# hpl-1, Chromobox protein homolog hpl-1, Caenorhabditis elegans

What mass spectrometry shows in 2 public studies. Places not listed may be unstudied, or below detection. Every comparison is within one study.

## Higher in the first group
* whole adult Caenorhabditis elegans worms fed E. coli HT115; ncl-1 RNAi vs control RNAi at adult day 2: 1.7x (n=5)
* whole adult Caenorhabditis elegans worms fed E. coli HT115; adult day 12 vs adult day 2, both control RNAi: 2.2x (n=5)
* whole 4-day-old adult Caenorhabditis elegans EG1285 unc-47p::GFP GABAergic reporter worms; 200 µg/mL silica nanoparticles vs water mock control: 1.8x (n=6)